gst – Glutathione S-transferase, Bordetella pertussis [Q7VXS4]

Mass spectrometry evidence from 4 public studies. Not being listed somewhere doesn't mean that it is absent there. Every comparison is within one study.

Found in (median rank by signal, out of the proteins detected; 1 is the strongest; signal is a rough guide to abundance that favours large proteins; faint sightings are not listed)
• cultured cells: rank 750 of 1500 (4 studies, 520 to 970)

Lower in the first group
• hfq deletion vs wild type, both in iron-replete medium — Bordetella pertussis Tohama I cultured in Steiner-Scholte medium — 1.9-fold (n=4)
• iron-depleted vs iron-replete medium, wild type — Bordetella pertussis Tohama I cultured in Steiner-Scholte medium — quantified only in WT iron-replete (n=4)
• iron-depleted vs iron-replete medium, hfq mutant — Bordetella pertussis Tohama I cultured in Steiner-Scholte medium — quantified only in hfq mutant iron-replete (n=4)